## BDH2 (Dehydrogenase/reductase SDR family member 6), Bos taurus

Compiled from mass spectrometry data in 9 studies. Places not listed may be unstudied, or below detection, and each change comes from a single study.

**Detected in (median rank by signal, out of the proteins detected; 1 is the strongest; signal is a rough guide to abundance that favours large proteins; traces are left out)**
  kidney | #410 of 5200 (1 study)
  submandibular gland | #530 of 3100 (1 study)
  liver | #330 of 720 (1 study)
  vitreous humor | #720 of 1200 (1 study)
  arcuate nucleus | #1700 of 4300 (1 study)
  rumen epithelium | #1500 of 3000 (1 study)
  anterior pituitary | #1900 of 3800 (1 study)

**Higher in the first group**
  primary bovine myoblast lines derived from skeletal muscle and expanded in culture; conventional differentiation medium vs undifferentiated myoblasts in myoblast medium: 1.4-fold (n=2)

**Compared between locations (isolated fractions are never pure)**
  Bos taurus decellularized extracellular matrix; endometrium vs oviduct: 2.1-fold lower (n=10)